**Pseudoalteromonas sp. 13-15 cells infected with siphophage PSA-HS2 versus uninfected cells, 60 min**

Cultures of the marine bacterium Pseudoalteromonas sp. strain 13-15 were infected at high multiplicity with the siphovirus PSA-HS2. Whole-cell proteomes were compared with those of uninfected cultures grown alongside them. At 60 min the infection is near the end of its roughly one-hour latent period, when phage structural proteins are being made and lysis is about to begin.

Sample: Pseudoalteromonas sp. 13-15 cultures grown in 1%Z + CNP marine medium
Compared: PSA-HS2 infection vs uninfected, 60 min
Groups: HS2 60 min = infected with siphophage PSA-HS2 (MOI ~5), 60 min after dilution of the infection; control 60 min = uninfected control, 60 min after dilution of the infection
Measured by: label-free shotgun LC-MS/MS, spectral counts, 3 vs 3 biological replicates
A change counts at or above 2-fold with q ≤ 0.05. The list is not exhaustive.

Of 2260 proteins tested, 29 were higher and none lower in “HS2 60 min” than in “control 60 min”.

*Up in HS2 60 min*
HS2_6frm_8363:9328_fwd | 210x, 3/3 agree
HS2_6frm_14808:17060_fwd | 64x, 3/3 agree
HS2_6frm_1980:3476_fwd | 61x, 3/3 agree
HS2_6frm_34068:34934_fwd | 24x, 3/3 agree
HS2_6frm_14065:14826_fwd | 23x, 3/3 agree
HS2_6frm_4703:5848_fwd | 17x, 3/3 agree
ATS72_04175 ribonucleotide-diphosphate reductase subunit beta | 5.3x, 3/3 agree
ATS72_04170 ribonucleoside-diphosphate reductase subunit alpha | 3.8x, 3/3 agree

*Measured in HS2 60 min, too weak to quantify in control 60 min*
HS2_6frm_12876:14057_fwd | 3/3 replicates
HS2_6frm_20478:22427_fwd | 3/3 replicates
HS2_6frm_24854:25342_rev | 3/3 replicates
HS2_6frm_6805:7575_fwd | 3/3 replicates
HS2_6frm_17875:20496_fwd | 3/3 replicates
HS2_6frm_36611:37018_fwd | 3/3 replicates
HS2_6frm_25329:26024_rev | 3/3 replicates
HS2_6frm_24371:24853_rev | 3/3 replicates
HS2_6frm_32966:33580_fwd | 3/3 replicates
HS2_6frm_405:1979_fwd | 3/3 replicates
HS2_6frm_9329:9520_fwd | 3/3 replicates
HS2_6frm_11080:11637_fwd | 3/3 replicates
HS2_6frm_30952:31194_fwd | 3/3 replicates
HS2_6frm_9683:10249_fwd | 3/3 replicates
HS2_6frm_35554:35946_fwd | 3/3 replicates
HS2_6frm_1:411_fwd | 3/3 replicates
HS2_6frm_22458:22979_rev | 3/3 replicates
HS2_6frm_12430:12897_fwd | 3/3 replicates
HS2_6frm_11625:12053_fwd | 3/3 replicates
HS2_6frm_28267:28527_fwd | 3/3 replicates
HS2_6frm_10634:10993_rev | 3/3 replicates

Phage-encoded proteins, named by their six-frame coordinates on the phage genome, make up nearly all of the gains. The host's class I ribonucleotide reductase is also raised: the beta subunit about fivefold and the alpha subunit about fourfold. The phage does not encode its own reductase, so it likely relies on the host enzyme to make deoxyribonucleotides for replicating its DNA.